Title: HMGCL – hydroxymethylglutaryl-CoA lyase in Sus scrofa

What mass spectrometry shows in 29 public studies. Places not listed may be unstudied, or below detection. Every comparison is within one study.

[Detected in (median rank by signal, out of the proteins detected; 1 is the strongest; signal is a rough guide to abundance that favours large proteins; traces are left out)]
- right ventricle	rank 350 of 5000 (1 study)
- left atrium	rank 380 of 5200 (1 study)
- left ventricle	rank 400 of 5000 (1 study)
- right atrium	rank 440 of 5200 (1 study)
- liver	rank 480 of 3700 (2 studies, 260 to 700)
- heart	rank 550 of 2400 (1 study)
- anterior pituitary cells	rank 1000 of 6400 (1 study)
- distal colon	rank 720 of 3200 (1 study)
- stomach pylorus	rank 710 of 3000 (1 study)
- heart left ventricle	rank 650 of 2400 (2 studies, 600 to 700)
- heart	rank 520 of 1400 (1 study)
- glomerulus	rank 550 of 1400 (1 study)
- sperm	rank 650 of 1800 (1 study)
- stomach fundus	rank 780 of 2400 (1 study)
- granulosa cells	rank 1200 of 3700 (2 studies, 880 to 1500)
- cecum	rank 1200 of 3500 (1 study)
- kidney	rank 1100 of 3300 (1 study)
- proximal colon	rank 1200 of 3500 (1 study)
- sperm	rank 920 of 1700 (1 study)
- longissimus dorsi muscle	rank 1700 of 5100 (1 study)
- fermented sausage (Sus scrofa with Lactococcus lactis)	rank 1100 of 1900 (1 study)
- pancreatic ductal organoids	rank 2400 of 8300 (1 study)
- pancreas	rank 2200 of 6500 (2 studies, 1600 to 2700)
- caudate nucleus	rank 1900 of 5100 (1 study)
- cerebral cortex	rank 1900 of 4600 (1 study)
- jejunum	rank 1700 of 3500 (1 study)
- duodenum	rank 1800 of 3500 (1 study)
- pituitary gland	rank 2500 of 6400 (1 study)
- skeletal muscle	rank 1800 of 3000 (1 study)
- endometrium	rank 2400 of 5100 (1 study)
- lung	rank 2400 of 4600 (1 study)
- lung	rank 2900 of 4200 (2 studies, 1600 to 4300)

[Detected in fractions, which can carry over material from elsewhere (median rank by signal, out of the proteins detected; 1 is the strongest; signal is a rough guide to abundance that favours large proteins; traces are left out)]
- liver, microsomes	rank 180 of 1800 (1 study)
- liver, cytosol	rank 240 of 1300 (1 study)
- kidney, cytosol	rank 330 of 1600 (1 study)

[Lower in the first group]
- 360 days vs 60 days of age [backfat of Ningxiang barrow pigs]: 1.3x (n=3)
- 6 months vs 0 months old, large-body Lijiang pigs [longissimus dorsi muscle of large-body Lijiang pigs]: 2.2x (n=3)
- 6 months vs 0 months old, small-body Lijiang pigs [longissimus dorsi muscle of small-body Lijiang pigs]: 2.7x (n=3)